## A0A109NGN6 (Proteasome subunit alpha type) in Homo sapiens

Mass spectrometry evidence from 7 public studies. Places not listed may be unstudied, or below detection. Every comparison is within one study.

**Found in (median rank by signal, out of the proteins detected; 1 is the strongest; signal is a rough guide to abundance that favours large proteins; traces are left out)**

hTERT-BJ-5ta fibroblasts: rank 190 of 2300 (1 study)
coronary artery smooth muscle cells: rank 350 of 3600 (2 studies, 300 to 400)
craniopharyngioma: rank 780 of 5300 (1 study)
T2 cells: rank 790 of 4700 (1 study)
liver microtissues: rank 420 of 1300 (1 study)

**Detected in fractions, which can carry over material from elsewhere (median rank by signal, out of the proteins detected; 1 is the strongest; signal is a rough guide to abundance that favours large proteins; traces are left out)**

Man-13 embryonic stem cells, culture medium: rank 370 of 2300 (1 study)